Title: LARP7, La ribonucleoprotein domain family member 7, Bos taurus

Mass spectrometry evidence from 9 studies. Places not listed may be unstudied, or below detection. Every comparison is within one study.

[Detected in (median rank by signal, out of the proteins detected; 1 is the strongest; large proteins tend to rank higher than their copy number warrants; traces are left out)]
  MDBK cells | rank 1100 of 3100 (1 study)
  MDBK cells (Bos taurus with Caprine alphaherpesvirus 1) | rank 1200 of 3100 (1 study)
  myoblasts | rank 1500 of 4800 (1 study)
  blastocyst | rank 1100 of 2200 (2 studies, 950 to 1200)
  testis | rank 1800 of 4400 (1 study)
  anterior pituitary | rank 2200 of 3800 (1 study)
  arcuate nucleus | rank 2700 of 4300 (1 study)
  granulosa cells | rank 2700 of 4100 (1 study)
  kidney | rank 3200 of 5200 (1 study)